# ME2 Malic enzyme, Equus caballus

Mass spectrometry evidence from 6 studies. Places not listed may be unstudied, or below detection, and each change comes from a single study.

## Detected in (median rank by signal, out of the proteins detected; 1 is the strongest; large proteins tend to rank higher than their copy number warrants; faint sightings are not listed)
right ventricle  rank 620 of 4600 (1 study)
left ventricle  rank 760 of 3600 (2 studies, 720 to 800)
left atrium  rank 720 of 3100 (3 studies, 360 to 750)
right atrium  rank 820 of 3900 (2 studies, 810 to 820)
endometrium  rank 710 of 2000 (1 study)
myofibroblasts  rank 1000 of 3200 (1 study)
common digital extensor tendon  rank 1800 of 3800 (1 study)
superficial digital flexor tendon  rank 2000 of 4600 (1 study)
deep digital flexor tendon  rank 2500 of 3900 (1 study)

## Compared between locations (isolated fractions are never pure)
deep digital flexor tendon vs common digital extensor tendon [Equus caballus]: 1.7× lower (n=19)